# Glycerophosphoglycerol

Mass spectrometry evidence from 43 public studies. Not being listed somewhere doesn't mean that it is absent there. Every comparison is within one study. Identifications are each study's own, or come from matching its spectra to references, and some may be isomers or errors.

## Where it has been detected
- blood serum (Mus musculus)  4 studies
- feces (Homo sapiens)  3 studies
- cecal contents (Mus musculus)  3 studies
- blood plasma (Mus musculus)  3 studies
- skeletal muscle (Bos taurus)  2 studies
- blood plasma (Homo sapiens)  2 studies
- urine (Homo sapiens)  2 studies
- lung (Mus musculus)  2 studies
- feces (Mus musculus)  2 studies
- heart (Mus musculus)  2 studies
- colon contents (Mus musculus)  2 studies
- right ventricle (Rattus norvegicus)  2 studies
- edible part (Allium cepa)  1 study
- edible part (Allium sativum)  1 study
- edible part (Beta vulgaris)  1 study
- MDCK cells (Canis lupus familiaris)  1 study
- cultured cells (Cryptococcus neoformans)  1 study
- edible part (Daucus carota)  1 study
- edible part (Fragaria x ananassa)  1 study
- edible part (Glycine max)  1 study
- blood serum (Homo sapiens)  1 study
- blood serum (Homo sapiens with Plasmodium falciparum)  1 study
- liver (Homo sapiens)  1 study
- neutrophils (Homo sapiens)  1 study
- fallopian tube epithelial cells (Homo sapiens)  1 study
- ovarian cancer cells (Homo sapiens)  1 study
- edible part (Lactuca sativa)  1 study
- edible part (Malus domestica)  1 study
- cecal contents (Mus musculus with Clostridioides difficile)  1 study
- blood plasma (Mus musculus with Plasmodium chabaudi)  1 study
- cecum (Mus musculus with Escherichia coli)  1 study
- cecum (Mus musculus)  1 study
- kidney (Mus musculus)  1 study
- liver (Mus musculus)  1 study
- spleen B cells (Mus musculus)  1 study
- macrophages (Mus musculus)  1 study
- cultured kidney cells (Mus musculus)  1 study
- colon mucosa (Mus musculus)  1 study
- stomach contents (Mus musculus)  1 study
- proximal small intestine contents (Mus musculus)  1 study
- mid small intestine contents (Mus musculus)  1 study
- distal small intestine contents (Mus musculus)  1 study
- gastrocnemius muscle (Mus musculus)  1 study
- edible part (Ocimum basilicum)  1 study
- rumen fluid (Ovis aries)  1 study
- edible part (Prunus persica)  1 study
- edible part (Pyrus communis)  1 study
- hippocampus (Rattus norvegicus)  1 study
- blood plasma (Rattus norvegicus)  1 study
- adult female worms (Schistosoma mansoni)  1 study
- edible part (Solanum lycopersicum)  1 study
- edible part (Spinacia oleracea)  1 study
- cultured cells (Staphylococcus aureus)  1 study
- cultured cells (Toxoplasma gondii)  1 study
- cultured cells (Trypanosoma brucei brucei)  1 study
- feces (microbial community with Homo sapiens)  1 study

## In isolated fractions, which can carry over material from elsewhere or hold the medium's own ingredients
- heart interstitial fluid, interstitial fluid (Mus musculus)  1 study
- kidney interstitial fluid, interstitial fluid (Mus musculus)  1 study
- liver interstitial fluid, interstitial fluid (Mus musculus)  1 study
- lung interstitial fluid, interstitial fluid (Mus musculus)  1 study

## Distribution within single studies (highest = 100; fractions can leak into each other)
- Mus musculus: liver 100, lung 58, heart 34, kidney 28
- Mus musculus: liver interstitial fluid interstitial fluid 100, heart interstitial fluid interstitial fluid 30, lung interstitial fluid interstitial fluid 26, kidney interstitial fluid interstitial fluid 13

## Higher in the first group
- week 2 vs week 1 after diagnosis [stool of people with primary Clostridioides difficile infection]: 1.9x (n=46)
- week 4 vs week 1 after diagnosis [stool of people with primary Clostridioides difficile infection]: 2.8x (n=36)
- infested gallery phloem vs adjacent uninfested phloem [phloem of green ash (Fraxinus pennsylvanica) trees infested by emerald ash borer, sampled in a natural forest]: 4.3x (n=4)
- nitrogen deficiency vs nitrogen sufficient, both well watered [shoots of Arabidopsis thaliana accession Col-0]: 2.8x (n=6)
- combined drought and nitrogen deficiency vs well watered nitrogen sufficient [shoots of Arabidopsis thaliana accession Col-0]: 1.7x (n=8)
- nitrogen deficiency vs nitrogen sufficient, both well watered [shoots of Arabidopsis thaliana accession Bur-0]: 1.6x (n=7)
- nitrogen deficiency vs nitrogen sufficient, both well watered [shoots of Arabidopsis thaliana accession Cvi-0]: 1.7x (n=7)

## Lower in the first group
- ascorbate vs no ascorbate (24 h) [unpaired adult female Schistosoma mansoni worms cultured in vitro]: 1.8x (n=5)
- low-dose glucagon infusion 71 h vs before infusion [blood plasma of healthy adults with overweight or obesity]: 4.2x (n=11)
- high-dose glucagon infusion 71 h vs before infusion [blood plasma of healthy adults with overweight or obesity]: 5.6x (n=10)
- high-dose glucagon vs placebo, both at 71 h of infusion [blood plasma of healthy adults with overweight or obesity]: 3.1x (n=10)
- ozone vs air exposure, both on normal drinking water [serum of adult male C57BL/6J mice]: 2.1x (n=8)
- offspring high-fat diet vs control diet, mothers on control diet [serum of adult male C57BL/6J mice]: 1.6x (n=7)
- STZ plus high-fat diet (STAM) vs control at 7 weeks of age [serum of male C57BL/6 STAM-model mice at 7 weeks of age]: 1.7x (n=5)
- amoxicillin vs vehicle [luminal contents of the colon of C57BL/6 mice]: 2.2x (n=5)
- VISA mutant 3 vs parent strain MM66 [cells of Staphylococcus aureus hVISA strain MM66]: 3.6x (n=3)
- amoxicillin vs vehicle [luminal contents of the distal small intestine of C57BL/6 mice]: 2.3x (n=6)
- amoxicillin vs vehicle [luminal contents of the mid small intestine of C57BL/6 mice]: 1.8x (n=6)
- mild drought vs well watered, both nitrogen sufficient [shoots of Arabidopsis thaliana accession Bur-0]: 1.7x (n=7)

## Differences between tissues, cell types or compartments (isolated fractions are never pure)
- kidney vs heart interstitial fluid [Mus musculus interstitial fluid]: 2.8x lower (n=8)
- liver vs heart [Mus musculus]: 2.3x higher (n=8)
- liver vs heart interstitial fluid [Mus musculus interstitial fluid]: 2.5x higher (n=8)
- lung vs heart [Mus musculus]: 1.8x higher (n=7)